# PARD6A, Partitioning defective 6 homolog alpha, Homo sapiens [Q9NPB6]

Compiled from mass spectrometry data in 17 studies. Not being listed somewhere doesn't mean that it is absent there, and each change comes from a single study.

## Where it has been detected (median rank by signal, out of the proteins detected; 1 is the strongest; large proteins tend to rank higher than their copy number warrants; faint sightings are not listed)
* induced neurons; #4000 of 7600 (1 study)
* cerebral cortex; #3400 of 5500 (1 study)
* MDA-MB-468 cells; #3700 of 5600 (1 study)
* exocrine pancreas; #4400 of 6700 (1 study)
* prefrontal cortex; #5500 of 8500 (1 study)
* induced pluripotent stem cells; #5300 of 7800 (1 study)
* NCI-H2030 cells; #5400 of 7900 (1 study)
* Merkel cell carcinoma xenograft tumor (Homo sapiens with Mus musculus); #6300 of 11000 (1 study)
* MAST109 cells; #6100 of 8700 (1 study)
* prostate cancer cells; #6500 of 9600 (1 study)

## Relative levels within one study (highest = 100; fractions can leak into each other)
* T47D cells 100, SUM149PT cells 100, BT-20 cells 89, HCC1419 cells 73, down to MDA-MB-157 cells 52
* MOLM-16 cells 100, NOMO-1 cells 86, K562 cells 30

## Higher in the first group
* human 22Rv1 prostate cancer cells vs human RWPE-1 benign prostate epithelial cells | 22Rv1 prostate cancer cells vs benign RWPE-1 cells, both in MEM | quantified only in 22Rv1 (n=3)
* human iPSC-derived cells carrying doxycycline-inducible NGN2, cultured feeder-free | day 7 of neuronal induction vs undifferentiated iPSCs | 2.2-fold (n=3)
* human iPSC-derived cells carrying doxycycline-inducible NGN2, cultured feeder-free | day 14 of neuronal induction vs undifferentiated iPSCs | 2.1-fold (n=3)
* human KOLF2.1J iPSCs differentiated into neurons in culture | day 7 of neuronal differentiation vs undifferentiated iPSCs | 3.6-fold (n=5)
* human KOLF2.1J iPSCs differentiated into neurons in culture | day 10 of neuronal differentiation vs undifferentiated iPSCs | 5.4-fold (n=5)
* human KOLF2.1J iPSCs differentiated into neurons in culture | day 14 of neuronal differentiation vs undifferentiated iPSCs | 5.5-fold (n=5)
* human KOLF2.1J iPSCs differentiated into neurons in culture | day 21 of neuronal differentiation vs undifferentiated iPSCs | 4.2-fold (n=5)
* human KOLF2.1J iPSCs differentiated into neurons in culture | day 28 of neuronal differentiation vs undifferentiated iPSCs | 2.6-fold (n=5)
* human LNCaP prostate cancer cells vs human RWPE-1 benign prostate epithelial cells | LNCaP prostate cancer cells vs benign RWPE-1 cells, both in MEM | quantified only in LNCaP (n=3)
* human PC3 prostate cancer cells vs human RWPE-1 benign prostate epithelial cells | PC3 prostate cancer cells vs benign RWPE-1 cells, both in MEM | quantified only in PC3 (n=3)

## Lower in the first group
* human JMSU1 bladder cancer cells | erdafitinib-resistant vs parental | quantified only in parental (n=3)
* human LNCaP cells | compound T (48 h) vs DMSO | 1.6-fold (n=3)
* human NCI-H660 cells | compound T (48 h) vs DMSO | 1.7-fold (n=3)

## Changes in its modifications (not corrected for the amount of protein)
* S278 phosphorylation (Q9NPB6): human RPE-1 retinal pigment epithelial cells | DYRK1A(WT)-SFB overexpression vs parental | 2.2-fold lower (n=4)
* S345 phosphorylation (Q9NPB6): human HCT116 cells | Salmonella infection (30 min) vs uninfected | 2.1-fold higher (n=3)